== nst-1 (Guanine nucleotide-binding protein-like 3 homolog), Caenorhabditis elegans ==

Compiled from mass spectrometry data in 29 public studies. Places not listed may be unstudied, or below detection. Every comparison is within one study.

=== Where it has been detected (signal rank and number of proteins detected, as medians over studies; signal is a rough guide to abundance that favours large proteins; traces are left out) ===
gonad — no. 180 of 2500 (1 study)
young adult — no. 340 of 3000 (4 studies, 220 to 1000)
whole animal — no. 530 of 4700 (4 studies, 370 to 1000)
whole body — no. 740 of 5200 (6 studies, 76 to 1400)
L4 larva — no. 800 of 3800 (2 studies, 730 to 860)
larva — no. 800 of 3300 (1 study)
germline — no. 410 of 720 (1 study)
whole organism — no. 1000 of 4100 (6 studies, 520 to 1100)
adult worm — no. 890 of 2100 (1 study)
intestine — no. 910 of 2100 (1 study)
embryo — no. 1000 of 1900 (1 study)
gravid adult — no. 1600 of 3400 (1 study)

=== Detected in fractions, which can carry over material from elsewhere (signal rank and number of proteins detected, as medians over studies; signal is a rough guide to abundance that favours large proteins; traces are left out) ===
L4 larva, mitochondria — no. 470 of 5900 (1 study)
whole animal, polysomes — no. 370 of 2900 (1 study)
whole animal, insoluble fraction — no. 540 of 3900 (1 study)

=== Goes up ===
adult day 10 vs adult day 5 — single whole adult Caenorhabditis elegans worms — 1.5x (n=10)
L3 larvae (exiting dauer) vs dauer larvae — whole daf-2(e1370) mutant Caenorhabditis elegans larvae — 37x (n=3)
added Hsp16.2 vs no added chaperone — insoluble fraction of lysate from non-synchronized hsp-17 deletion Caenorhabditis elegans heated at 37 °C — 2.2x (n=4)
vhl-1(ok161) mutant vs wild type — young adult Caenorhabditis elegans worms — 1.6x (n=3)

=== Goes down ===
adult day 10 vs adult day 1 — single whole adult Caenorhabditis elegans worms — 2x (n=10)
adult day 5 vs adult day 1 — single whole adult Caenorhabditis elegans worms — 3.2x (n=11)
day 6 vs day 0, wild type — insoluble protein aggregates from Caenorhabditis elegans — 3.4x (n=3)
day 5 vs day 1 of adulthood, wild type — whole adult C. elegans worms — 2.6x (n=4)
day 15 vs day 1 of adulthood, wild type — whole adult C. elegans worms — 1.8x (n=4)
200 µg/mL silica nanoparticles vs water mock control — whole 4-day-old adult Caenorhabditis elegans EG1285 unc-47p::GFP GABAergic reporter worms — 1.7x (n=6)

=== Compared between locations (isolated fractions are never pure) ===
gonad vs intestine, single-worm tissue — Caenorhabditis elegans — 8x higher (n=6)
gonad vs intestine, tissue pooled from five worms — Caenorhabditis elegans — 3.1x higher (n=4)
gonad vs intestine — Caenorhabditis elegans — 11x higher (n=3)